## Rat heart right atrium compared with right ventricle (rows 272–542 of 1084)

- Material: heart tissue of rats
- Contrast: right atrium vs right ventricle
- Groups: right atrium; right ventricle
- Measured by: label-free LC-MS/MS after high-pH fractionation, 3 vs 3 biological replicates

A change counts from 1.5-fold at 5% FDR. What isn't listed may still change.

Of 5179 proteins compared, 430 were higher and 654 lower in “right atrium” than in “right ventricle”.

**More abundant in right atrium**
A kinase (PRKA) anchor protein 13 (Akap13): 2.5×, 3/3 agree, q=0.007; Leucine-rich repeat flightless-interacting protein 2 (Lrrfip2): 2.5×, 3/3 agree, q=0.01; Replication protein A 32 kDa subunit (Rpa2): 2.5×, 3/3 agree, q=0.004; Core histone macro-H2A.1 (Macroh2a1): 2.5×, 3/3 agree, q=0.001; ATP synthase, H+ transporting, mitochondrial Fo complex, subunit C1 (subunit 9) (Atp5g1): 2.5×, 2/2 agree, q=0.02; Malectin (Mlec): 2.5×, 3/3 agree, q=0.002; tubulin alpha-1C chain-like (Tuba1c): 2.5×, 3/3 agree, q=0.02; syntaxin 6 (Stx6): 2.5×, 3/3 agree, q=0.002; X-ray repair complementing defective repair in Chinese hamster cells 5 (Xrcc5): 2.5×, 3/3 agree, q=0.01; similar to Histone H1.2 (H1 VAR.1) (H1c) (LOC684828): 2.5×, 3/3 agree, q=0.02; high mobility group nucleosome binding domain 5 (Hmgn5): 2.5×, 3/3 agree, q=0.007; vasorin (Vasn): 2.5×, 3/3 agree, q=0.03; vanin 1 (Vnn1): 2.5×, 3/3 agree, q=0.0009; EF-hand domain-containing protein D2 (Efhd2): 2.5×, 3/3 agree, q=0.001; vav 2 guanine nucleotide exchange factor (Vav2): 2.4×, 3/3 agree, q=0.04; versican (Vcan): 2.4×, 3/3 agree, q=0.01; melanoma antigen, family D, 2 (Maged2): 2.4×, 3/3 agree, q=0.02; catenin (cadherin associated protein), alpha-like 1 (Ctnnal1): 2.4×, 3/3 agree, q=0.01; similar to hypothetical protein DKFZp761D0211 (Fam234b): 2.4×, 3/3 agree, q=0.03; RAB GTPase activating protein 1-like (Rabgap1l): 2.4×, 3/3 agree, q=0.01; neurobeachin (Nbea): 2.4×, 3/3 agree, q=0.004; Uncharacterized protein (ENSRNOG00000005920): 2.4×, 3/3 agree, q=0.006; allograft inflammatory factor 1-like (Aif1l): 2.4×, 3/3 agree, q=0.03; endoglin (Eng): 2.4×, 3/3 agree, q=0.008; peripherin (Prph): 2.4×, 3/3 agree, q=0.02; phospholipase A2, group IVA (cytosolic, calcium-dependent) (Pla2g4a): 2.3×, 3/3 agree, q=0.04; integrin, beta 2 (Itgb2): 2.3×, 3/3 agree, q=0.02; DDRGK domain containing 1 (Ddrgk1): 2.3×, 3/3 agree, q=0.02; Rho GTPase activating protein 31 (Arhgap31): 2.3×, 3/3 agree, q=0.03; SEC14-like 2 (S. cerevisiae) (Sec14l2): 2.3×, 3/3 agree, q=0.05.
N-acetyllactosaminide beta-1,3-N-acetylglucosaminyltransferase-like (B3gnt1): 2.3×, 3/3 agree, q=0.05; prostaglandin F2 receptor inhibitor (Ptgfrn): 2.3×, 3/3 agree, q=0.001; family with sequence similarity 114, member A1 (Fam114a1): 2.3×, 3/3 agree, q=0.007; X-ray repair complementing defective repair in Chinese hamster cells 6 (Xrcc6): 2.3×, 3/3 agree, q=0.04; renin binding protein (Renbp): 2.3×, 3/3 agree, q=0.01; amyloid beta (A4) precursor protein (App): 2.3×, 3/3 agree, q=0.003; extracellular matrix protein 1 (Ecm1): 2.2×, 3/3 agree, q=0.005; erythrocyte membrane protein band 4.1-like 3 (Epb41l3): 2.2×, 3/3 agree, q=0.003; neural cell adhesion molecule 1 (Ncam1): 2.2×, 3/3 agree, q=0.01; eukaryotic translation initiation factor 4E binding protein 1 (Eif4ebp1): 2.2×, 3/3 agree, q=0.02; Regulator of microtubule dynamics protein 2 (Rmdn2): 2.2×, 3/3 agree, q=0.04; tRNA (34-2'-O)-methyltransferase regulator WDR6 (Wdr6): 2.2×, 3/3 agree, q=0.02; pyridoxal (pyridoxine, vitamin B6) phosphatase (Pdxp): 2.2×, 3/3 agree, q=0.005; cadherin 13 (Cdh13): 2.2×, 3/3 agree, q=0.002; spectrin, beta, erythrocytic (Sptb): 2.2×, 3/3 agree, q=0.002; Transmembrane emp24 domain-containing protein 7 (Tmed7): 2.2×, 3/3 agree, q=0.006; ADP-ribosylation factor GTPase-activating protein 3 (Arfgap3): 2.2×, 3/3 agree, q=0.03; signal transducer and activator of transcription 6, interleukin-4 induced (Stat6): 2.2×, 3/3 agree, q=0.02; synemin, intermediate filament protein (Synm): 2.2×, 3/3 agree, q=0.02; polymerase (DNA directed), delta 2, accessory subunit (Pold2): 2.2×, 3/3 agree, q=0.04; transmembrane protein 33 (Tmem33): 2.2×, 3/3 agree, q=0.007; Solute carrier family 12 member 4 (Slc12a4): 2.2×, 3/3 agree, q=0.004; Rho GTPase activating protein 1 (Arhgap1): 2.2×, 3/3 agree, q=0.002; protein kinase (cAMP-dependent, catalytic) inhibitor gamma (Pkig): 2.2×, 3/3 agree, q=0.009; U4/U6.U5 tri-snRNP-associated protein 1 (Sart1): 2.2×, 3/3 agree, q=0.02; transmembrane 9 superfamily member 3 (Tm9sf3): 2.2×, 3/3 agree, q=0.01; Vesicle-associated membrane protein 7 (Vamp7): 2.2×, 3/3 agree, q=0.04; Armadillo repeat-containing X-linked protein 3 (Armcx3): 2.2×, 3/3 agree, q=0.02; ubiquitin specific peptidase 11 (Usp11): 2.2×, 3/3 agree, q=0.03; tumor protein D52 (Tpd52): 2.1×, 3/3 agree, q=0.02.
Elongation factor 1-alpha 1 (Eef1a1): 2.1×, 3/3 agree, q=0.003; ATPase, H+ transporting, lysosomal V0 subunit A1 (Atp6v0a1): 2.1×, 3/3 agree, q=0.009; Wolfram syndrome 1 (wolframin) (Wfs1): 2.1×, 3/3 agree, q=0.01; mast cell protease 1-like 1 (rMCP-1): 2.1×, 3/3 agree, q=0.02; SMEK homolog 1, suppressor of mek1 (Dictyostelium) (Ppp4r3a): 2.1×, 3/3 agree, q=0.03; regulator of G-protein signaling 6 (Rgs6): 2.1×, 3/3 agree, q=0.01; Protein farnesyltransferase subunit beta (Fntb): 2.1×, 3/3 agree, q=0.02; solute carrier family 25 (mitochondrial carrier, phosphate carrier), member 24 (Slc25a24): 2.1×, 3/3 agree, q=0.006; Rho GTPase activating protein 10 (Arhgap10): 2.1×, 3/3 agree, q=0.03; hepatoma-derived growth factor-related protein 2 (Hdgfrp2): 2.1×, 3/3 agree, q=0.04; Phosphorylase b kinase gamma catalytic chain, skeletal muscle/heart isoform (Phkg1): 2.1×, 3/3 agree, q=0.006; protocadherin 7 (Pcdh7): 2.1×, 3/3 agree, q=0.03; TROVE domain family, member 2 (Trove2): 2.1×, 3/3 agree, q=0.004; Melanoma-associated antigen D1 (Maged1): 2.1×, 3/3 agree, q=0.02; Alpha-2-macroglobulin (A2m): 2.1×, 3/3 agree, q=0.03; thyroid hormone receptor interactor 11 (Trip11): 2.1×, 3/3 agree, q=0.004; RAD21 homolog (S. pombe) (Rad21): 2.1×, 3/3 agree, q=0.02; serine/threonine kinase 3 (Stk3): 2.1×, 3/3 agree, q=0.02; transducin (beta)-like 1 X-linked (Tbl1x): 2.1×, 3/3 agree, q=0.04; SEC62 homolog (S. cerevisiae) (Sec62): 2.1×, 3/3 agree, q=0.03; Alpha-2-HS-glycoprotein (Ahsg): 2.1×, 3/3 agree, q=0.002; Coiled-coil domain-containing protein 91 (Ccdc91): 2.1×, 3/3 agree, q=0.01; complement component 4A (Rodgers blood group) (C4a): 2.1×, 3/3 agree, q=0.008; STT3A, subunit of the oligosaccharyltransferase complex (catalytic) (Stt3a): 2.1×, 3/3 agree, q=0.009; endothelin receptor type A (Ednra): 2×, 3/3 agree, q=0.03; optineurin (Optn): 2×, 3/3 agree, q=0.007; vesicle transport through interaction with t-SNAREs 1B (Vti1b): 2×, 3/3 agree, q=0.007; Geranylgeranyl pyrophosphate synthase (Ggps1): 2×, 3/3 agree, q=0.04; Syntaxin-binding protein 1 (Stxbp1): 2×, 3/3 agree, q=0.005; thioredoxin domain containing 12 (endoplasmic reticulum) (Txndc12): 2×, 3/3 agree, q=0.01.
prostaglandin-endoperoxide synthase 1 (Ptgs1): 2×, 3/3 agree, q=0.04; Large ribosomal subunit protein eL38 (Rpl38): 2×, 3/3 agree, q=0.02; complement component 6 (C6): 2×, 3/3 agree, q=0.05; PDZ and LIM domain 4 (Pdlim4): 2×, 3/3 agree, q=0.009; RAB6A, member RAS oncogene family (Rab6a): 2×, 3/3 agree, q=0.002; von Willebrand factor A domain containing 5A (Vwa5a): 2×, 3/3 agree, q=0.009; fragile X mental retardation 1 (Fmr1): 2×, 3/3 agree, q=0.02; Pre-B-cell leukemia transcription factor-interacting protein 1 (Pbxip1): 2×, 3/3 agree, q=0.004; cysteine sulfinic acid decarboxylase (Csad): 2×, 3/3 agree, q=0.04; CCZ1 vacuolar protein trafficking and biogenesis associated (Ccz1b): 2×, 3/3 agree, q=0.05; RNA binding motif protein 17 (Rbm17): 2×, 3/3 agree, q=0.02; malic enzyme 2, NAD(+)-dependent, mitochondrial (Me2): 2×, 3/3 agree, q=0.02; HECT domain containing E3 ubiquitin protein ligase 4 (Hectd4): 2×, 3/3 agree, q=0.05; golgi reassembly stacking protein 2 (Gorasp2): 2×, 3/3 agree, q=0.005; heat shock protein B3 (Hspb3): 2×, 3/3 agree, q=0.004; glutathione peroxidase 6 (Gpx6): 2×, 3/3 agree, q=0.02; 5-nucleotidase, cytosolic II (Nt5c2): 2×, 3/3 agree, q=0.04; thioredoxin-related transmembrane protein 3 (Tmx3): 2×, 3/3 agree, q=0.01; protein phosphatase 1, regulatory subunit 13 like (Ppp1r13l): 2×, 3/3 agree, q=0.009; polymerase (DNA directed), beta (Polb): 2×, 3/3 agree, q=0.03; SEC24 family member A (Sec24a): 2×, 3/3 agree, q=0.01; mannan-binding lectin serine peptidase 1 (Masp1): 2×, 3/3 agree, q=0.03; proteasome (prosome, macropain) activator subunit 3 (Aoc3): 2×, 3/3 agree, q=0.002; phosphoglucomutase 3 (Pgm3): 2×, 3/3 agree, q=0.004; Peptidyl-prolyl cis-trans isomerase FKBP9 (Fkbp9): 1.9×, 3/3 agree, q=0.01; Vesicle-trafficking protein SEC22b (Sec22b): 1.9×, 3/3 agree, q=0.008; ALG11, alpha-1,2-mannosyltransferase (Alg11): 1.9×, 3/3 agree, q=0.03; SEC31 homolog A (S. cerevisiae) (Sec31a): 1.9×, 3/3 agree, q=0.002; FAS-associated factor 2 (Faf2): 1.9×, 3/3 agree, q=0.02; histone cluster 1, H2bc-like 1 (H2b): 1.9×, 3/3 agree, q=0.006.
Dihydropyrimidinase-related protein 2 (Dpysl2): 1.9×, 3/3 agree, q=0.003; Protein phosphatase 1E (Ppm1e): 1.9×, 3/3 agree, q=0.02; MON2 homolog (S. cerevisiae) (Mon2): 1.9×, 3/3 agree, q=0.01; apolipoprotein N (Apon): 1.9×, 3/3 agree, q=0.03; tumor protein p53 binding protein 1 (Tp53bp1): 1.9×, 3/3 agree, q=0.02; Sequestosome-1 (Sqstm1): 1.9×, 3/3 agree, q=0.03; Protein wntless homolog (Wls): 1.9×, 3/3 agree, q=0.01; ribophorin II (Rpn2): 1.9×, 3/3 agree, q=0.01; prostaglandin I2 (prostacyclin) synthase (Ptgis): 1.9×, 3/3 agree, q=0.02; dicarbonyl L-xylulose reductase (Dcxr): 1.9×, 3/3 agree, q=0.005; myeloid cell nuclear differentiation antigen (Mnda): 1.9×, 3/3 agree, q=0.05; cyclin-dependent kinase 6 (Cdk6): 1.9×, 3/3 agree, q=0.02; choroideremia (Rab escort protein 1) (Chm): 1.9×, 3/3 agree, q=0.03; active BCR-related (Abr): 1.9×, 3/3 agree, q=0.03; transmembrane emp24 protein transport domain containing 9 (Tmed9): 1.9×, 3/3 agree, q=0.01.

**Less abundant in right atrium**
Monocarboxylate transporter 1 (Slc16a1): 3×, 3/3 agree, q=0.004; Musculoskeletal embryonic nuclear protein 1 (Mustn1): 3×, 2/2 agree, q=0.02; mitochondrial elongation factor 2 (Mief2): 3×, 3/3 agree, q=0.005; HtrA serine peptidase 2 (Htra2): 3×, 3/3 agree, q=0.0009; netrin 1 (Ntn1): 3×, 3/3 agree, q=0.003; Cytochrome c, somatic (Cycs): 2.9×, 3/3 agree, q=0.0007; ATP synthase F(0) complex subunit g, mitochondrial (Atp5mg): 2.9×, 3/3 agree, q=0.0002; Transmembrane protein 11, mitochondrial (Tmem11): 2.9×, 3/3 agree, q=0.02; von Willebrand factor A domain containing 8 (Vwa8): 2.9×, 3/3 agree, q=0.0003; NADH dehydrogenase (ubiquinone) Fe-S protein 8 (Ndufs8): 2.9×, 3/3 agree, q=0.009; similar to CG3740-PA (LOC690000): 2.9×, 3/3 agree, q=0.005; NADH dehydrogenase (ubiquinone) 1 beta subcomplex 3-like (Ndufb3): 2.9×, 3/3 agree, q=0.01.
docking protein 7 (Dok7): 2.9×, 2/2 agree, q=0.05; myosin binding protein C, cardiac (Mybpc3): 2.9×, 3/3 agree, q=0.0002; translocase of inner mitochondrial membrane 17 homolog A (yeast) (Timm17a): 2.9×, 3/3 agree, q=0.04; phosphatidylinositol transfer protein, membrane-associated 2 (Pitpnm2): 2.9×, 3/3 agree, q=0.02; NAD-dependent protein deacylase sirtuin-5, mitochondrial (Sirt5): 2.9×, 3/3 agree, q=0.001; methyltransferase like 17 (Mettl17): 2.9×, 2/2 agree, q=0.01; acyl-CoA synthetase family member 3 (Acsf3): 2.9×, 3/3 agree, q=0.0003; reticulon 4 interacting protein 1 (Rtn4ip1): 2.9×, 3/3 agree, q=0.001; malonyl CoA:ACP acyltransferase (mitochondrial) (Mcat): 2.9×, 3/3 agree, q=0.001; phospholamban (Pln): 2.9×, 3/3 agree, q=0.007; cytochrome C oxidase assembly factor 5 (Coa5): 2.9×, 3/3 agree, q=0.003; Glutathione S-transferase Mu 7 (Gstm7): 2.8×, 3/3 agree, q=0.0004.
2-methoxy-6-polyprenyl-1,4-benzoquinol methylase, mitochondrial (Coq5): 2.8×, 3/3 agree, q=0.0004; mannosidase, alpha, class 1C, member 1 (Man1c1): 2.8×, 3/3 agree, q=0.04; GRB2-associated binding protein 1 (Gab1): 2.8×, 2/2 agree, q=0.01; Small COPII coat GTPase SAR1B (Sar1b): 2.8×, 3/3 agree, q=0.007; ATP synthase, H+ transporting, mitochondrial Fo complex, subunit E (Atp5i): 2.8×, 3/3 agree, q=0.0004; Peroxisomal acyl-coenzyme A oxidase 1 (Acox1): 2.8×, 3/3 agree, q=0.001; Trifunctional enzyme subunit beta, mitochondrial (Hadhb): 2.8×, 3/3 agree, q=0.0002; adenine phosphoribosyl transferase (Aprt): 2.8×, 3/3 agree, q=0.0008; Transferrin receptor protein 1 (Tfrc): 2.8×, 3/3 agree, q=0.0005; Enoyl-CoA hydratase, mitochondrial (Echs1): 2.8×, 3/3 agree, q=0.0002; branched chain ketoacid dehydrogenase E1, alpha polypeptide (Bckdha): 2.8×, 3/3 agree, q=0.0007; LYR motif containing 5 (Etfrf1): 2.8×, 3/3 agree, q=0.01.
adenylosuccinate synthase like 1 (Adssl1): 2.8×, 3/3 agree, q=0.0003; similar to NADH dehydrogenase (ubiquinone) 1 beta subcomplex, 4, 15kDa (Ndufb4): 2.8×, 3/3 agree, q=0.02; heat shock protein 1 (chaperonin 10) (Hspe1): 2.8×, 3/3 agree, q=0.003; holocytochrome c synthase (Hccs): 2.7×, 3/3 agree, q=0.001; ATP synthase subunit s, mitochondrial (Dmac2l): 2.7×, 3/3 agree, q=0.002; glycine C-acetyltransferase (2-amino-3-ketobutyrate-coenzyme A ligase) (Gcat): 2.7×, 3/3 agree, q=0.005; mitochondrial ribosomal protein L48 (Mrpl48): 2.7×, 3/3 agree, q=0.002; cytochrome c oxidase, subunit Va (Cox5a): 2.7×, 3/3 agree, q=0.002; Large ribosomal subunit protein uL16m (Mrpl16): 2.7×, 3/3 agree, q=0.007; thymosin, beta 4, X chromosome (Tmsb4x): 2.7×, 3/3 agree, q=0.004; Ubiquinone biosynthesis monooxygenase COQ6, mitochondrial (Coq6): 2.7×, 3/3 agree, q=0.0007; NADH dehydrogenase (ubiquinone) 1 beta subcomplex, 9 (Ndufb9): 2.7×, 3/3 agree, q=0.02.
PET100 homolog (S. cerevisiae) (Pet100): 2.7×, 2/2 agree, q=0.04; optic atrophy 1 (Opa1): 2.7×, 3/3 agree, q=0.0003; coiled-coil domain containing 51 (Ccdc51): 2.7×, 3/3 agree, q=0.0007; hydroxysteroid (17-beta) dehydrogenase 10 (Hsd17b10): 2.7×, 3/3 agree, q=0.0003; oxidoreductase NAD-binding domain containing 1 (Oxnad1): 2.7×, 3/3 agree, q=0.0007; 2-oxoisovalerate dehydrogenase subunit beta, mitochondrial (Bckdhb): 2.7×, 3/3 agree, q=0.0005; NADH dehydrogenase (ubiquinone) 1 alpha subcomplex, 12 (Ndufa12): 2.7×, 3/3 agree, q=0.009; tyrosyl-tRNA synthetase 2 (mitochondrial) (Yars2): 2.7×, 3/3 agree, q=0.007; Long-chain specific acyl-CoA dehydrogenase, mitochondrial (Acadl): 2.7×, 3/3 agree, q=0.0004; cysteine conjugate-beta lyase 2 (Kyat3): 2.7×, 3/3 agree, q=0.004; guanosine monophosphate reductase (Gmpr): 2.7×, 3/3 agree, q=0.001; NADH dehydrogenase (ubiquinone) 1 beta subcomplex, 11 (Ndufb11): 2.7×, 3/3 agree, q=0.01.
Dephospho-CoA kinase domain-containing protein (Dcakd): 2.7×, 3/3 agree, q=0.003; solute carrier family 27 (fatty acid transporter), member 1 (Slc27a1): 2.7×, 3/3 agree, q=0.0005; N-terminal Xaa-Pro-Lys N-methyltransferase 1 (Ntmt1): 2.7×, 2/2 agree, q=0.007; malic enzyme 3, NADP(+)-dependent, mitochondrial (Me3): 2.7×, 3/3 agree, q=0.004; transgelin (Tagln): 2.7×, 3/3 agree, q=0.01; Phytanoyl-CoA dioxygenase, peroxisomal (Phyh): 2.7×, 3/3 agree, q=0.0009; prostaglandin E synthase 2 (Ptges2): 2.7×, 3/3 agree, q=0.001; Carboxymethylenebutenolidase homolog (Cmbl): 2.6×, 3/3 agree, q=0.0006; Myoglobin (Mb): 2.6×, 3/3 agree, q=0.0008; ferredoxin 1 (Fdx1): 2.6×, 3/3 agree, q=0.005; myosin, heavy chain 4, skeletal muscle (Myh4): 2.6×, 2/2 agree, q=0.05; translocase of inner mitochondrial membrane 23 homolog (yeast) (Timm23): 2.6×, 3/3 agree, q=0.007.
CD9 antigen (Cd9): 2.6×, 3/3 agree, q=0.007; Protein S100-A11 (S100a11): 2.6×, 3/3 agree, q=0.01; HEAT repeat containing 3 (Heatr3): 2.6×, 2/2 agree, q=0.03; ubiquinol-cytochrome c reductase binding protein (Uqcrb): 2.6×, 3/3 agree, q=0.01; Guanine nucleotide-binding protein subunit gamma (ENSRNOG00000039562): 2.6×, 3/3 agree, q=0.03; cytochrome b5 reductase 3 (Cyb5r3): 2.6×, 3/3 agree, q=0.0005; citrate synthase (Cs): 2.6×, 3/3 agree, q=0.0002; NADH dehydrogenase (ubiquinone) 1 alpha subcomplex 10 (Ndufa10): 2.6×, 3/3 agree, q=0.002; Ubiquinol-cytochrome-c reductase complex assembly factor 3 (Uqcc3): 2.6×, 3/3 agree, q=0.04; translocase of inner mitochondrial membrane 44 homolog (yeast) (Timm44): 2.6×, 3/3 agree, q=0.001; mitochondrial ribosomal protein L39 (Mrpl39): 2.6×, 3/3 agree, q=0.0009; 3-hydroxyisobutyryl-CoA hydrolase, mitochondrial (Hibch): 2.6×, 3/3 agree, q=0.0005.
glutamic-oxaloacetic transaminase 2, mitochondrial (Got2): 2.6×, 3/3 agree, q=0.0003; glutamate-ammonia ligase (Glul): 2.6×, 3/3 agree, q=0.005; peptidylprolyl isomerase F (Ppif): 2.6×, 3/3 agree, q=0.0005; dual specificity mitogen-activated protein kinase kinase 3-like (Map2k3): 2.6×, 3/3 agree, q=0.02; aldehyde dehydrogenase 2 family (mitochondrial) (Aldh2): 2.5×, 3/3 agree, q=0.0003; NADH dehydrogenase (ubiquinone) 1 alpha subcomplex, 4 (Ndufa4): 2.5×, 3/3 agree, q=0.0005; LIM and cysteine-rich domains 1 (Lmcd1): 2.5×, 3/3 agree, q=0.003; 2,4-dienoyl CoA reductase 1, mitochondrial (Decr1): 2.5×, 3/3 agree, q=0.0004; thrombomodulin (Thbd): 2.5×, 3/3 agree, q=0.02; succinate dehydrogenase complex, subunit A, flavoprotein (Fp) (Sdha): 2.5×, 3/3 agree, q=0.0004; D-2-hydroxyglutarate dehydrogenase (D2hgdh): 2.5×, 3/3 agree, q=0.0008; BC1 (ubiquinol-cytochrome c reductase) synthesis-like (Bcs1l): 2.5×, 3/3 agree, q=0.0009.
ras homolog family member C (Rhoc): 2.5×, 3/3 agree, q=0.02; SID1 transmembrane family, member 2 (Sidt2): 2.5×, 3/3 agree, q=0.02; NAD kinase 2, mitochondrial (Nadkd1): 2.5×, 3/3 agree, q=0.0007; pyruvate dehydrogenase kinase, isozyme 4 (Pdk4): 2.5×, 3/3 agree, q=0.004; endonuclease G (Endog): 2.5×, 3/3 agree, q=0.007; glutathione S-transferase zeta 1 (Gstz1): 2.5×, 3/3 agree, q=0.01; short chain dehydrogenase/reductase family 39U, member 1 (Sdr39u1): 2.5×, 3/3 agree, q=0.002; Malonyl-CoA decarboxylase, mitochondrial (Mlycd): 2.5×, 3/3 agree, q=0.0009; thyroid hormone receptor interactor 10 (Trip10): 2.5×, 3/3 agree, q=0.003; biphenyl hydrolase-like (serine hydrolase) (Bphl): 2.5×, 3/3 agree, q=0.001; Distal membrane-arm assembly complex protein 2 (Dmac2): 2.4×, 3/3 agree, q=0.005; Cytochrome b-c1 complex subunit 1, mitochondrial (Uqcrc1): 2.4×, 3/3 agree, q=0.0009.
phosphatidylserine decarboxylase (Pisd): 2.4×, 3/3 agree, q=0.004; FAD-dependent oxidoreductase domain containing 1 (Foxred1): 2.4×, 3/3 agree, q=0.002; S100 calcium binding protein A1 (S100a1): 2.4×, 3/3 agree, q=0.0005; adenylate kinase 2 (Ak2): 2.4×, 3/3 agree, q=0.004; prohibitin 2 (Phb2): 2.4×, 3/3 agree, q=0.0007; spastic paraplegia 7 homolog (human) (Spg7): 2.4×, 3/3 agree, q=0.001; sirtuin 3 (Sirt3): 2.4×, 3/3 agree, q=0.002; RT1 class II, locus Da (RT1-Da): 2.4×, 3/3 agree, q=0.04; mitochondrial inner membrane organizing system 1 (Minos1): 2.4×, 3/3 agree, q=0.02; aspartate-beta-hydroxylase (Asph): 2.4×, 3/3 agree, q=0.03; mitochondrial ribosome-associated GTPase 1 (Mtg1): 2.4×, 3/3 agree, q=0.006; NADH dehydrogenase (ubiquinone) Fe-S protein 3 (Ndufs3): 2.4×, 3/3 agree, q=0.002.
pleckstrin homology-like domain, family B, member 1 (Phldb1): 2.4×, 3/3 agree, q=0.0006; Mitochondrial import inner membrane translocase subunit Tim21 (Timm21): 2.4×, 3/3 agree, q=0.003; oxysterol binding protein-like 1A (Osbpl1a): 2.4×, 3/3 agree, q=0.003; ATP-binding cassette, subfamily B (MDR/TAP), member 10 (Abcb10): 2.4×, 3/3 agree, q=0.002; NADH dehydrogenase (ubiquinone) 1 alpha subcomplex, 9 (Ndufa9): 2.4×, 3/3 agree, q=0.03; Inositol polyphosphate-5-phosphatase A (Inpp5a): 2.4×, 3/3 agree, q=0.003; ferredoxin reductase (Fdxr): 2.4×, 3/3 agree, q=0.002; caseinolytic mitochondrial matrix peptidase proteolytic subunit (Clpp): 2.4×, 3/3 agree, q=0.002; Trifunctional enzyme subunit alpha, mitochondrial (Hadha): 2.4×, 3/3 agree, q=0.0003; Mitochondrial coenzyme A transporter SLC25A42 (Slc25a42): 2.4×, 3/3 agree, q=0.002; succinate dehydrogenase complex, subunit B, iron sulfur (Ip) (Sdhb): 2.3×, 3/3 agree, q=0.0003; similar to ribosomal protein L21 (Rpl21): 2.3×, 3/3 agree, q=0.004.
FUN14 domain containing 2 (Fundc2): 2.3×, 3/3 agree, q=0.003; Regulator of microtubule dynamics protein 1 (Rmdn1): 2.3×, 3/3 agree, q=0.005; aldo-keto reductase family 1, member B10 (aldose reductase) (ENSRNOG00000027433): 2.3×, 3/3 agree, q=0.006; hydroxysteroid dehydrogenase like 2 (Hsdl2): 2.3×, 3/3 agree, q=0.0003.